# BP2308 (Probable transcriptional regulatory protein BP2308), Bordetella pertussis

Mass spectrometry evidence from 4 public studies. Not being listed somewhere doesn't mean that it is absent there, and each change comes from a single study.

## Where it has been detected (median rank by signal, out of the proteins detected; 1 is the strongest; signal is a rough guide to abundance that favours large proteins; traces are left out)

• cultured cells [rank 500 of 1500 (4 studies, 220 to 970)]

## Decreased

• hfq deletion vs wild type, both in iron-depleted medium — Bordetella pertussis Tohama I cultured in Steiner-Scholte medium — 2x (n=4)
• iron-depleted vs iron-replete medium, hfq mutant — Bordetella pertussis Tohama I cultured in Steiner-Scholte medium — 2.9x (n=4)